AURKAIP1 (Small ribosomal subunit protein mS38), Homo sapiens

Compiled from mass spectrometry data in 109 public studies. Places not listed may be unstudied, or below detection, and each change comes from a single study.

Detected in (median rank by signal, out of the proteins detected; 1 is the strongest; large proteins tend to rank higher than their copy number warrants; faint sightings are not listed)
• pancreatic β-like cell spheroids [no. 630 of 2400 (1 study)]
• induced hepatocytes [no. 1400 of 5900 (1 study)]
• lymphoma cell lines [no. 2500 of 9100 (1 study)]
• heart [no. 1700 of 4200 (1 study)]
• MCF10A cells [no. 2500 of 7400 (3 studies, 1400 to 5200)]
• heart left ventricle [no. 2400 of 6800 (2 studies, 330 to 4500)]
• HepG2 cells [no. 2700 of 8200 (7 studies, 1600 to 6100)]
• NCI-H2030 cells [no. 2400 of 6200 (1 study)]
• endothelial colony forming cells [no. 2700 of 8300 (1 study)]
• AML cells [no. 2500 of 6600 (1 study)]
• HEK293 cells [no. 2600 of 7300 (9 studies, middle half 2200 to 4800)]
• A2780 cells [no. 2700 of 7600 (2 studies)]
• T-REx-293 cells [no. 3100 of 8900 (1 study)]
• PANC-1 cells [no. 2800 of 7200 (2 studies, 2500 to 3200)]
• K562 cells [no. 2900 of 6900 (6 studies, 2300 to 3100)]
• induced pluripotent stem cells [no. 3400 of 7800 (3 studies, 1600 to 3500)]
• prostate cancer cells [no. 3800 of 9600 (1 study)]
• HT-1080 cells [no. 2800 of 5000 (1 study)]
• iPSC-derived cardiomyocytes [no. 3600 of 8500 (2 studies, 2500 to 4700)]
• CA1 region of hippocampus [no. 3000 of 5300 (1 study)]
• Flp-In T-REx 293 cells [no. 3700 of 8300 (1 study)]
• prostate cancer organoids [no. 3500 of 7100 (1 study)]
• mesenchymal stem cells [no. 3400 of 6800 (1 study)]
• MM.1S cells [no. 3200 of 5700 (2 studies, 2700 to 3600)]
• MelJuSo cells [no. 3500 of 6700 (1 study)]
• RPMI-8226 cells [no. 3300 of 6200 (2 studies)]
• HEK293T cells [no. 3800 of 7900 (4 studies, 2500 to 5600)]
• HCT116 cells [no. 3500 of 6700 (3 studies, 3400 to 4600)]
• kidney tubules [no. 3100 of 5000 (1 study)]
• hippocampus [no. 3200 of 5300 (1 study)]
• Huh7 cells [no. 4200 of 9000 (2 studies, 4100 to 4200)]
• U2OS cells [no. 3700 of 7100 (2 studies, 3200 to 4300)]
• LNCaP AI cells [no. 3700 of 6700 (1 study)]
• jejunal enterocytes [no. 3600 of 6200 (1 study)]
• BLM cells [no. 4000 of 7700 (1 study)]
• DLD-1 cells [no. 4300 of 8900 (3 studies, 1400 to 5600)]
• cancer cell lines [no. 4000 of 7300 (1 study)]
• VL-17A cells [no. 3700 of 6100 (1 study)]
• HT-29 cells [no. 4500 of 9100 (3 studies, 2700 to 5200)]
• A549 cells [no. 4400 of 8600 (4 studies, 2500 to 5500)]
• HAP1 cells [no. 4600 of 9000 (2 studies, 3900 to 5200)]
• perirhinal cortex [no. 3400 of 4900 (1 study)]
• THP-1 cells [no. 4100 of 6600 (2 studies)]
• jejunal mucosa [no. 4100 of 6400 (1 study)]
• SK-MEL-2 cells [no. 4600 of 8000 (1 study)]
• LPS141 cells [no. 4700 of 8200 (1 study)]
• MD55A3 cells [no. 4600 of 7700 (1 study)]
• microglia [no. 4500 of 7200 (1 study)]
• QBI-293 cells [no. 4400 of 7000 (1 study)]
• jejunal enteroids [no. 4400 of 6700 (1 study)]
• MDA-MB-231 cells [no. 5200 of 9400 (3 studies, 4100 to 5300)]
• Jurkat cells [no. 4900 of 8400 (3 studies, 4400 to 5700)]
• T-ALL cells [no. 4700 of 7500 (1 study)]
• SK-MEL-147 cells [no. 5000 of 8000 (1 study)]
• A431 cells [no. 5300 of 7900 (1 study)]
• LS180 cells [no. 6200 of 11000 (1 study)]
• PC-3 cells [no. 5300 of 7600 (3 studies, 4400 to 5400)]
• IMR-90 cells [no. 5700 of 8800 (1 study)]
• MDA-MB-468 cells [no. 6500 of 11000 (1 study)]
• embryoid bodies [no. 6500 of 9500 (1 study)]
• SK-MEL-28 cells [no. 7200 of 11000 (1 study)]

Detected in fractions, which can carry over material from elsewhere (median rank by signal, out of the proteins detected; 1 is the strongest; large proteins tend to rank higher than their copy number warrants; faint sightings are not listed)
• HEK293 cells, mitochondria [no. 1100 of 7000 (2 studies, 1100 to 1200)]
• HEK293T cells, mitochondria [no. 720 of 2700 (1 study)]

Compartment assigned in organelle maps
• mitochondrion [MRC-5 cells, fibroblasts, U2OS cells]

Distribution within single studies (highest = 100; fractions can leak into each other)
• BLM cells 100, NCI-H2030 cells 86, MCF7 cells 85, K562 cells 79, down to Jurkat cells 34

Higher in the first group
• NUP58 hypomorphic mutant clones vs empty vector control, both early passage, in human HAP1 cells: 1.4× (n=3)
• gefitinib-resistant HCC827/GR vs parental HCC827, in human HCC827 lung adenocarcinoma cells: 1.5× (n=3)
• 8 uM Bortezomib (4 h) vs untreated, proliferative cells, in human IMR90 lung fibroblasts: 3.6× (n=4)
• iPSC 201B7 vs parental dermal fibroblasts, in human induced pluripotent stem cells 201B7 vs human dermal fibroblasts HDF1388 in culture: 3.3× (n=3)
• day 11 of differentiation vs day 0 iPSCs, in human Ff-I01 iPSCs differentiated into hepatocyte-like cells in 2D culture: 1.6× (n=3)
• day 13 of differentiation vs day 0 iPSCs, in human Ff-I01 iPSCs differentiated into hepatocyte-like cells in 2D culture: 2.2× (n=3)
• day 17 of differentiation vs day 0 iPSCs, in human Ff-I01 iPSCs differentiated into hepatocyte-like cells in 2D culture: 3× (n=2)
• day 21 of differentiation vs day 0 iPSCs, in human Ff-I01 iPSCs differentiated into hepatocyte-like cells in 2D culture: 1.8× (n=3)
• LNCaP prostate cancer cells vs benign RWPE-1 cells, both in MEM, in human LNCaP prostate cancer cells vs human RWPE-1 benign prostate epithelial cells: 1.8× (n=3)
• 10 µM TBBPA vs DMSO (4 days), in in vitro differentiated human SGBS adipocytes: 1.5× (n=4)
• 10 µM TBBPS vs DMSO (4 days), in in vitro differentiated human SGBS adipocytes: 1.5× (n=4)
• differentiation for 10 days vs undifferentiated, wild type, in human SH-SY5Y neuroblastoma cells: 1.9× (n=3)
• long-term endurance training vs untrained, in men, in vastus lateralis skeletal muscle of adult men: 1.4× (n=9)

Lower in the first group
• IMT1 (48 h) vs untreated, in cultured human cancer cells: 2.2× (n=5)
• IMT1 (96 h) vs untreated, in cultured human cancer cells: 2.4× (n=5)
• non-peripartum cardiomyopathy vs healthy donors, in left ventricular myocardium of adult women: 1.4× (n=4)
• GTPBP8 knockout vs wild type, in mitochondria isolated from human HEK293 cells: 1.8× (n=3)
• MLN4924 vs DMSO in cysteine-free medium, in human HEK293T cells: 1.6× (n=4)
• day 2 vs day 0 of neuronal differentiation, in H9 human embryonic stem cells differentiating into induced neurons by NGN2 induction: 1.6× (n=2)
• day 4 vs day 0 of neuronal differentiation, in H9 human embryonic stem cells differentiating into induced neurons by NGN2 induction: 2.4× (n=2)
• day 6 vs day 0 of neuronal differentiation, in H9 human embryonic stem cells differentiating into induced neurons by NGN2 induction: 2.4× (n=2)
• day 8 vs day 0 of neuronal differentiation, in H9 human embryonic stem cells differentiating into induced neurons by NGN2 induction: 3.1× (n=2); this study has 2 more such comparisons
• long-term estrogen-deprived (LTED) vs parental, both serum-starved and unstimulated, in human MCF7 breast cancer cells: 4.5× (n=3)
• EZH2 inhibitor vs DMSO, in human OCI-Ly18 diffuse large B cell lymphoma cells: 1.6× (n=4)
• DOT1L inhibitor plus EZH2 inhibitor vs DMSO, in human OCI-Ly18 diffuse large B cell lymphoma cells: 1.5× (n=4)
• day 8 vs day 0 of neuronal induction, 2D culture, in human ReNcell neural stem cells differentiated into neurons: 1.5× (n=2)
• day 18 vs day 0 of neuronal induction, 2D culture, in human ReNcell neural stem cells differentiated into neurons: 1.6× (n=2)
• day 8 vs day 0 of neuronal induction, 3D culture, in human ReNcell neural stem cells differentiated into neurons: 1.7× (n=2)
• day 18 vs day 0 of neuronal induction, 3D culture, in human ReNcell neural stem cells differentiated into neurons: 2.5× (n=2)
• palbociclib alone (enlarged) vs palbociclib plus Torin1 for 6 days, in human RPE1 cells arrested in G1 with palbociclib: 1.3× (n=3)
• EZH2 inhibitor vs DMSO, in human SU-DHL-6 diffuse large B cell lymphoma cells: 1.5× (n=4)

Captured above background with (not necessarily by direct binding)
• KAT6A wild-type pull-down vs GFP alone, in anti-FLAG pull-downs from human HEK293 cells stably expressing FLAG-HA-tagged proteins: quantified only in KAT6A wild-type (n=2)
• His-VHHp62 pull-down vs beads without VHHp62, in anti-His magnetic bead pull-downs from lysates of human Huh7 cells: 2.4× (n=3)
• BirA-TAZ pull-down vs BirA empty, in streptavidin BioID pull-downs from human LX-2 hepatic stellate cells: quantified only in BirA-TAZ (n=3)
• His6-Max pull-down vs His6-GFP control pull-down, in His6-tagged bait pull-downs on m-IMAC columns from human MCF-7 cell lysate: 3.5× (n=3, technical repeats)
• EVI1 IP vs IgG IP, in 4x PLDLS cells, in anti-EVI1 immunoprecipitates from nuclear lysates of human MUTZ3 cells vs IgG control immunoprecipitates from nuclear lysates of human MUTZ3 cells: quantified only in EVI1 IP PLDLS (n=3)

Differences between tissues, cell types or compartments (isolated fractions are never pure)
• membrane/organelle fraction vs cytosol, resting cells, in Homo sapiens CD4+ T cells: 13× higher (n=3)
• ductal organoids vs exocrine tissue, in Homo sapiens: quantified only in Ductal organoids (n=2)